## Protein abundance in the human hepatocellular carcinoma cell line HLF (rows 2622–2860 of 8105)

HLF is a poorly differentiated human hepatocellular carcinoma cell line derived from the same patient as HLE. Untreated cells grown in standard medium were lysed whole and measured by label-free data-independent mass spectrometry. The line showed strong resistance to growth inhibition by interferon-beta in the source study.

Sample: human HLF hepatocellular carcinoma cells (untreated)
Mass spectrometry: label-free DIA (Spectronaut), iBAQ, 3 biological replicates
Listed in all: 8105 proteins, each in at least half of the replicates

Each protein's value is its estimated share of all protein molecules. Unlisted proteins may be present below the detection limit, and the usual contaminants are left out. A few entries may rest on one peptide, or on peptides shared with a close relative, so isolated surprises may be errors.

| gene name | protein name | abundance (ppm) |
| --- | --- | --- |
| TGFBI | Transforming growth factor-beta-induced protein ig-h3 | 23 |
| CRYBG1 | Beta/gamma crystallin domain-containing protein 1 | 23 |
| SMCHD1 | Structural maintenance of chromosomes flexible hinge domain-containing protein 1 | 23 |
| SACM1L | Phosphatidylinositol-3-phosphatase SAC1 | 23 |
| POLR2I | DNA-directed RNA polymerase II subunit RPB9 | 23 |
| GATAD2B | Transcriptional repressor p66-beta | 23 |
| DCTN5 | Dynactin subunit 5 | 23 |
| FDFT1 | Squalene synthase | 23 |
| SERPINB8 | Serpin B8 | 23 |
| GLE1 | mRNA export factor GLE1 | 23 |
| TRAPPC2L | Trafficking protein particle complex subunit 2-like protein | 23 |
| FAM3C | Protein FAM3C | 23 |
| CASP7 | Caspase-7 | 23 |
| SGPL1 | Sphingosine-1-phosphate lyase 1 | 23 |
| RBM28 | RNA-binding protein 28 | 23 |
| MRPL21 | Large ribosomal subunit protein bL21m | 23 |
| NDUFB8 | NADH dehydrogenase [ubiquinone] 1 beta subcomplex subunit 8, mitochondrial | 23 |
| ACOX1 | Peroxisomal acyl-coenzyme A oxidase 1 | 23 |
| MAP2K6 | Dual specificity mitogen-activated protein kinase kinase 6 | 23 |
| TRUB1 | Pseudouridylate synthase TRUB1 | 23 |
| RFC1 | Replication factor C subunit 1 | 23 |
| ARGLU1 | Arginine and glutamate-rich protein 1 | 23 |
| PTPN2 | Tyrosine-protein phosphatase non-receptor type 2 | 23 |
| SEC62 | Translocation protein SEC62 | 23 |
| C8orf33 | UPF0488 protein C8orf33 | 23 |
| LCMT1 | Leucine carboxyl methyltransferase 1 | 23 |
| MVB12A | Multivesicular body subunit 12A | 23 |
| PRPF38A | Pre-mRNA-splicing factor 38A | 23 |
| KDM1A | Lysine-specific histone demethylase 1A | 23 |
| GTF3C5 | General transcription factor 3C polypeptide 5 | 23 |
| ARL6IP4 | ADP-ribosylation factor-like protein 6-interacting protein 4 | 23 |
| DLGAP5 | Disks large-associated protein 5 | 23 |
| UBE2O | (E3-independent) E2 ubiquitin-conjugating enzyme | 23 |
| DDX52 | Probable ATP-dependent RNA helicase DDX52 | 23 |
| PLD3 | 5'-3' exonuclease PLD3 | 23 |
| PITRM1 | Presequence protease, mitochondrial | 23 |
| NUP85 | Nuclear pore complex protein Nup85 | 23 |
| H1-10 | Histone H1.10 | 23 |
| PAM16 | Mitochondrial import inner membrane translocase subunit TIM16 | 23 |
| STRN4 | Striatin-4 | 23 |
| SMAD3 | Mothers against decapentaplegic homolog 3 | 23 |
| LEO1 | RNA polymerase-associated protein LEO1 | 23 |
| RNF40 | E3 ubiquitin-protein ligase BRE1B | 23 |
| HEATR3 | HEAT repeat-containing protein 3 | 23 |
| DNAJC19 | Mitochondrial import inner membrane translocase subunit TIM14 | 23 |
| NAA25 | N-alpha-acetyltransferase 25, NatB auxiliary subunit | 23 |
| UBR4 | E3 ubiquitin-protein ligase UBR4 | 23 |
| THUMPD3 | tRNA (guanine(6)-N(2))-methyltransferase THUMP3 | 23 |
| DHCR24 | Delta(24)-sterol reductase | 23 |
| RCL1 | RNA 3'-terminal phosphate cyclase-like protein | 23 |
| CDCA8 | Borealin | 23 |
| ZFPL1 | Zinc finger protein-like 1 | 23 |
| CCDC9 | Coiled-coil domain-containing protein 9 | 23 |
| RAP1GDS1 | Rap1 GTPase-GDP dissociation stimulator 1 | 23 |
| HIBCH | 3-hydroxyisobutyryl-CoA hydrolase, mitochondrial | 23 |
| SHCBP1 | SHC SH2 domain-binding protein 1 | 23 |
| MMP1 | Interstitial collagenase | 23 |
| PPIC | Peptidyl-prolyl cis-trans isomerase C | 23 |
| CMSS1 | Protein CMSS1 | 22 |
| PYCR3 | Pyrroline-5-carboxylate reductase 3 | 22 |
| KIFC1 | Kinesin-like protein KIFC1 | 22 |
| BRD3 | Bromodomain-containing protein 3 | 22 |
| MEAF6 | Chromatin modification-related protein MEAF6 | 22 |
| NECTIN2 | Nectin-2 | 22 |
| PALS2 | Protein PALS2 | 22 |
| CNOT9 | CCR4-NOT transcription complex subunit 9 | 22 |
| DPH5 | Diphthine methyl ester synthase | 22 |
| ZNF428 | Zinc finger protein 428 | 22 |
| GGA2 | ADP-ribosylation factor-binding protein GGA2 | 22 |
| ABT1 | Activator of basal transcription 1 | 22 |
| SMARCD1 | SWI/SNF-related matrix-associated actin-dependent regulator of chromatin subfamily D member 1 | 22 |
| CBS | Cystathionine beta-synthase | 22 |
| PIGS | GPI-anchor transamidase component PIGS | 22 |
| MTHFD2 | Bifunctional methylenetetrahydrofolate dehydrogenase/cyclohydrolase, mitochondrial | 22 |
| GNE | Bifunctional UDP-N-acetylglucosamine 2-epimerase/N-acetylmannosamine kinase | 22 |
| CSNK1D | Casein kinase I isoform delta | 22 |
| ASF1B | Histone chaperone ASF1B | 22 |
| RRP8 | Ribosomal RNA-processing protein 8 | 22 |
| CUL1 | Cullin-1 | 22 |
| GALM | Galactose mutarotase | 22 |
| PCYT2 | Ethanolamine-phosphate cytidylyltransferase | 22 |
| CDIPT | CDP-diacylglycerol--inositol 3-phosphatidyltransferase | 22 |
| NDUFA11 | NADH dehydrogenase [ubiquinone] 1 alpha subcomplex subunit 11 | 22 |
| PSMB8 | Proteasome subunit beta type-8 | 22 |
| HIP1 | Huntingtin-interacting protein 1 | 22 |
| P4HA2 | Prolyl 4-hydroxylase subunit alpha-2 | 22 |
| CDC42EP1 | Cdc42 effector protein 1 | 22 |
| WNK1 | Serine/threonine-protein kinase WNK1 | 22 |
| STAM | Signal transducing adapter molecule 1 | 22 |
| MRPS11 | Small ribosomal subunit protein uS11m | 22 |
| USP47 | Ubiquitin carboxyl-terminal hydrolase 47 | 22 |
| TMBIM6 | Bax inhibitor 1 | 22 |
| CTTNBP2NL | CTTNBP2 N-terminal-like protein | 22 |
| CEP55 | Centrosomal protein of 55 kDa | 22 |
| HSPA13 | Heat shock 70 kDa protein 13 | 22 |
| SHC1 | SHC-transforming protein 1 | 22 |
| ARHGEF2 | Rho guanine nucleotide exchange factor 2 | 22 |
| AP2A2 | AP-2 complex subunit alpha-2 | 22 |
| TMEM97 | Sigma intracellular receptor 2 | 22 |
| SCYL1 | N-terminal kinase-like protein | 22 |
| TEX30 | Testis-expressed protein 30 | 22 |
| RPS6KA3 | Ribosomal protein S6 kinase alpha-3 | 22 |
| OSBPL9 | Oxysterol-binding protein-related protein 9 | 22 |
| MED20 | Mediator of RNA polymerase II transcription subunit 20 | 22 |
| MAPRE3 | Microtubule-associated protein RP/EB family member 3 | 22 |
| INO80C | INO80 complex subunit C | 22 |
| LACTB2 | Endoribonuclease LACTB2 | 22 |
| PUM1 | Pumilio homolog 1 | 22 |
| TPMT | Thiopurine S-methyltransferase | 22 |
| NDUFB5 | NADH dehydrogenase [ubiquinone] 1 beta subcomplex subunit 5, mitochondrial | 22 |
| DNAJC2 | DnaJ homolog subfamily C member 2 | 22 |
| WDR43 | WD repeat-containing protein 43 | 22 |
| RIOK2 | Serine/threonine-protein kinase RIO2 | 22 |
| F11R | Junctional adhesion molecule A | 22 |
| POLR2A | DNA-directed RNA polymerase II subunit RPB1 | 22 |
| EMC3 | ER membrane protein complex subunit 3 | 22 |
| MRPL48 | Large ribosomal subunit protein mL48 | 22 |
| TGM2 | Protein-glutamine gamma-glutamyltransferase 2 | 22 |
| SLBP | Histone RNA hairpin-binding protein | 22 |
| POLD3 | DNA polymerase delta subunit 3 | 22 |
| NCKAP1 | Nck-associated protein 1 | 22 |
| PIP4K2C | Phosphatidylinositol 5-phosphate 4-kinase type-2 gamma | 22 |
| MRPL55 | Large ribosomal subunit protein mL55 | 22 |
| DHX8 | ATP-dependent RNA helicase DHX8 | 22 |
| STRN3 | Striatin-3 | 22 |
| APOOL | MICOS complex subunit MIC27 | 22 |
| RTF1 | RNA polymerase-associated protein RTF1 homolog | 22 |
| RTF2 | Replication termination factor 2 | 22 |
| LAMTOR2 | Ragulator complex protein LAMTOR2 | 22 |
| GPRC5A | Retinoic acid-induced protein 3 | 22 |
| GMPR2 | GMP reductase 2 | 22 |
| CCDC22 | Coiled-coil domain-containing protein 22 | 22 |
| MRPL2 | Large ribosomal subunit protein uL2m | 22 |
| LIMS1 | LIM and senescent cell antigen-like-containing domain protein 1 | 22 |
| YME1L1 | ATP-dependent zinc metalloprotease YME1L1 | 22 |
| UTP4 | U3 small nucleolar RNA-associated protein 4 homolog | 22 |
| PPIL2 | RING-type E3 ubiquitin-protein ligase PPIL2 | 22 |
| IRGQ | Immunity-related GTPase family Q protein | 21 |
| NAA20 | N-alpha-acetyltransferase 20 | 21 |
| ATPAF1 | ATP synthase mitochondrial F1 complex assembly factor 1 | 21 |
| MRPL33 | Large ribosomal subunit protein bL33m | 21 |
| STX5 | Syntaxin-5 | 21 |
| SNX15 | Sorting nexin-15 | 21 |
| MPHOSPH10 | U3 small nucleolar ribonucleoprotein protein MPP10 | 21 |
| C9orf78 | Splicing factor C9orf78 | 21 |
| CEBPZ | CCAAT/enhancer-binding protein zeta | 21 |
| NIBAN1 | Protein Niban 1 | 21 |
| TMEM50A | Transmembrane protein 50A | 21 |
| SDF4 | 45 kDa calcium-binding protein | 21 |
| DCXR | L-xylulose reductase | 21 |
| TCEA2 | Transcription elongation factor A protein 2 | 21 |
| MPZL1 | Myelin protein zero-like protein 1 | 21 |
| HBS1L | HBS1-like protein | 21 |
| AP1S2 | AP-1 complex subunit sigma-2 | 21 |
| PWP2 | Periodic tryptophan protein 2 homolog | 21 |
| CTSL | Procathepsin L | 21 |
| RBIS | Ribosomal biogenesis factor | 21 |
| BCL10 | B-cell lymphoma/leukemia 10 | 21 |
| TARS2 | Threonine--tRNA ligase, mitochondrial | 21 |
| RASSF8 | Ras association domain-containing protein 8 | 21 |
| TMEM106B | Transmembrane protein 106B | 21 |
| PLCG1 | 1-phosphatidylinositol 4,5-bisphosphate phosphodiesterase gamma-1 | 21 |
| RCN2 | Reticulocalbin-2 | 21 |
| RABAC1 | Prenylated Rab acceptor protein 1 | 21 |
| MND1 | Meiotic nuclear division protein 1 homolog | 21 |
| WDR74 | WD repeat-containing protein 74 | 21 |
| PNKP | Bifunctional polynucleotide phosphatase/kinase | 21 |
| FIS1 | Mitochondrial fission 1 protein | 21 |
| S100A16 | Protein S100-A16 | 21 |
| NCSTN | Nicastrin | 21 |
| LRRFIP1 | Leucine-rich repeat flightless-interacting protein 1 | 21 |
| CWF19L1 | CWF19-like protein 1 | 21 |
| PMM1 | Phosphomannomutase 1 | 21 |
| PPP2R1B | Serine/threonine-protein phosphatase 2A 65 kDa regulatory subunit A beta isoform | 21 |
| PECR | Peroxisomal trans-2-enoyl-CoA reductase | 21 |
| CARM1 | Histone-arginine methyltransferase CARM1 | 21 |
| ACTA1 | Actin, alpha skeletal muscle | 21 |
| SOAT1 | Sterol O-acyltransferase 1 | 21 |
| TM9SF2 | Transmembrane 9 superfamily member 2 | 21 |
| OCRL | Inositol polyphosphate 5-phosphatase OCRL | 21 |
| COA6 | Cytochrome c oxidase assembly factor 6 homolog | 21 |
| COPS7B | COP9 signalosome complex subunit 7b | 21 |
| SMAP2 | Stromal membrane-associated protein 2 | 21 |
| PELO | Protein pelota homolog | 21 |
| ATP6V1F | V-type proton ATPase subunit F | 21 |
| AURKB | Aurora kinase B | 21 |
| EXOSC7 | Exosome complex component RRP42 | 21 |
| PPP2R5E | Serine/threonine-protein phosphatase 2A 56 kDa regulatory subunit epsilon isoform | 21 |
| AP3D1 | AP-3 complex subunit delta-1 | 21 |
| GLA | Alpha-galactosidase A | 21 |
| ITGAV | Integrin alpha-V | 21 |
| DDX10 | Probable ATP-dependent RNA helicase DDX10 | 21 |
| IRF2BP2 | Interferon regulatory factor 2-binding protein 2 | 21 |
| L1RE1 | LINE-1 retrotransposable element ORF1 protein | 21 |
| ALG5 | Dolichyl-phosphate beta-glucosyltransferase | 21 |
| WASL | Actin nucleation-promoting factor WASL | 21 |
| LRRC57 | Leucine-rich repeat-containing protein 57 | 21 |
| CDK5 | Cyclin-dependent kinase 5 | 21 |
| CRNKL1 | Crooked neck-like protein 1 | 21 |
| BACC1 | BPTF-associated chromatin complex component 1 | 21 |
| GLYR1 | Cytokine-like nuclear factor N-PAC | 21 |
| RBMS1 | RNA-binding motif, single-stranded-interacting protein 1 | 21 |
| TMEM165 | Putative divalent cation/proton antiporter TMEM165 | 21 |
| DERL2 | Derlin-2 | 21 |
| ERAL1 | GTPase Era, mitochondrial | 21 |
| TUSC2 | Tumor suppressor candidate 2 | 21 |
| ZCCHC8 | Zinc finger CCHC domain-containing protein 8 | 21 |
| ZC3H11A | Zinc finger CCCH domain-containing protein 11A | 21 |
| NOL9 | Polynucleotide 5'-hydroxyl-kinase NOL9 | 21 |
| HSPB8 | Heat shock protein beta-8 | 21 |
| TAB1 | TGF-beta-activated kinase 1 and MAP3K7-binding protein 1 | 21 |
| UBQLN2 | Ubiquilin-2 | 21 |
| NRM | Nurim | 21 |
| LAGE3 | EKC/KEOPS complex subunit LAGE3 | 21 |
| SPRYD7 | SPRY domain-containing protein 7 | 21 |
| KIAA1143 | Uncharacterized protein KIAA1143 | 21 |
| PPP3CA | Protein phosphatase 3 catalytic subunit alpha | 21 |
| PTGES2 | Prostaglandin E synthase 2 | 21 |
| CC2D1B | Coiled-coil and C2 domain-containing protein 1B | 21 |
| SLTM | SAFB-like transcription modulator | 20 |
| NFYC | Nuclear transcription factor Y subunit gamma | 20 |
| NCBP1 | Nuclear cap-binding protein subunit 1 | 20 |
| ASL | Argininosuccinate lyase | 20 |
| ROCK1 | Rho-associated protein kinase 1 | 20 |
| SRPK1 | SRSF protein kinase 1 | 20 |
| RAB33B | Ras-related protein Rab-33B | 20 |
| STAU2 | Double-stranded RNA-binding protein Staufen homolog 2 | 20 |
| TFB2M | Dimethyladenosine transferase 2, mitochondrial | 20 |
| URB2 | Unhealthy ribosome biogenesis protein 2 homolog | 20 |
| PUS7 | Pseudouridylate synthase 7 homolog | 20 |
| PPAN | Suppressor of SWI4 1 homolog | 20 |
| GIGYF2 | GRB10-interacting GYF protein 2 | 20 |
| UBAP2 | Ubiquitin-associated protein 2 | 20 |
| KIN | DNA/RNA-binding protein KIN17 | 20 |
| ZNF638 | Zinc finger protein 638 | 20 |
| EIF4E2 | Eukaryotic translation initiation factor 4E type 2 | 20 |
| MARK2 | Serine/threonine-protein kinase MARK2 | 20 |
| PI4K2A | Phosphatidylinositol 4-kinase type 2-alpha | 20 |
| WDR46 | WD repeat-containing protein 46 | 20 |